**Itgav (Integrin subunit alpha V) in Rattus norvegicus**

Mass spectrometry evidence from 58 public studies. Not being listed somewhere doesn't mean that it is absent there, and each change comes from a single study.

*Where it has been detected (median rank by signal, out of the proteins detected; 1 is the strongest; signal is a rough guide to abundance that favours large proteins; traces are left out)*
R28 cells: no. 260 of 4200 (1 study)
cardiomyocyte-neuron co-culture: no. 380 of 2500 (1 study)
cardiac fibroblasts: no. 450 of 2800 (1 study)
periodontal ligament: no. 120 of 190 (1 study)
bone marrow mesenchymal stromal cells: no. 790 of 7300 (1 study)
biotube graft: no. 370 of 1600 (1 study)
cardiomyocytes: no. 630 of 4200 (2 studies, 490 to 770)
blood: no. 390 of 1400 (1 study)
Sertoli cells: no. 730 of 4400 (1 study)
frontal cortex: no. 900 of 5800 (2 studies, 750 to 1000)
glomerulus: no. 980 of 6200 (1 study)
neurointermediate lobe of pituitary: no. 1300 of 7400 (2 studies, 1200 to 1300)
astrocytes: no. 710 of 2200 (2 studies, 420 to 1000)
oligodendrocyte precursor cells: no. 920 of 3400 (1 study)
cochlea: no. 750 of 2000 (1 study)
spinal cord: no. 1400 of 6700 (2 studies, 1200 to 1600)
lung: no. 1600 of 7600 (2 studies, 1000 to 2200)
NR8383 cells: no. 1500 of 6000 (1 study)
hippocampus: no. 1500 of 4400 (7 studies, 930 to 2000)
primitive heart tube: no. 1900 of 7100 (1 study)
trigeminal ganglion: no. 1600 of 4800 (1 study)
atrial cardiomyocytes: no. 1500 of 4400 (1 study)
left atrium: no. 2100 of 5600 (1 study)
right atrium: no. 2100 of 5700 (1 study)
RCS cells: no. 1600 of 3400 (1 study)
neocortex: no. 1600 of 3300 (1 study)
heart primordium: no. 2400 of 7200 (1 study)
medial amygdala: no. 2000 of 4500 (1 study)
medial prefrontal cortex: no. 2100 of 4500 (1 study)
nucleus accumbens: no. 2400 of 5900 (2 studies, 2400 to 2500)
kidney: no. 2800 of 7300 (3 studies, 2300 to 3300)
spermatocytes: no. 2100 of 4300 (1 study)
cortical neurons: no. 2200 of 4700 (1 study)
kidney tubules: no. 2500 of 5900 (1 study)
prostate: no. 2100 of 3900 (1 study)
left ventricle: no. 2500 of 5400 (1 study)
liver: no. 2200 of 4200 (4 studies, 960 to 3200)
cerebral cortex: no. 2200 of 3900 (1 study)
spermatids: no. 2400 of 4200 (1 study)
heart: no. 2800 of 5500 (4 studies, 2400 to 3600)
right ventricle: no. 2800 of 5300 (1 study)
heart left ventricle: no. 2300 of 3600 (2 studies)
INS-1E cells: no. 4000 of 10000 (1 study)
submandibular gland: no. 3000 of 4700 (1 study)
testis: no. 3600 of 5600 (1 study)
cultured neuronal cells: no. 4200 of 6300 (1 study)

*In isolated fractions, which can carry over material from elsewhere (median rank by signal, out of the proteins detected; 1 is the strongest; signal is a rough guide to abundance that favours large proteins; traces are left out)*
L6 myoblasts, membranes: no. 120 of 6200 (1 study)
cardiomyocytes, membranes and myofilaments: no. 100 of 1500 (1 study)
cortical neurons, cell surface: no. 120 of 830 (1 study)
frontal cortex, synaptosomes: no. 660 of 6700 (1 study)
right ventricle, mitochondria: no. 640 of 2500 (1 study)
hippocampus, synaptoneurosomes: no. 1100 of 3800 (1 study)

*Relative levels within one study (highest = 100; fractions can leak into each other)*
lung 100, kidney 74, testis 48, skeletal muscle 39
fractions of INS-1E cells: membranes 100, nucleus 89, whole 64, cytoplasm 12

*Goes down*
3 days of differentiation vs undifferentiated myoblasts — membrane-enriched fraction of rat L6 myoblast cell line differentiated into myotubes — 1.5-fold (n=3)
7-day myotubes vs undifferentiated myoblasts — membrane-enriched fraction of rat L6 myoblast cell line differentiated into myotubes — 1.4-fold (n=3)

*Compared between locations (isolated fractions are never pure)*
cardiac fibroblasts vs cardiomyocytes — Rattus norvegicus — 1.9-fold higher (n=3)
cytoplasm vs total lysate — Rattus norvegicus INS-1E cells — 8-fold lower (n=3)
tubules vs glomeruli, after ex vivo perifusion — Rattus norvegicus — 5.2-fold lower (n=3)
right atrium vs right ventricle — heart tissue of rats — 1.8-fold higher (n=3)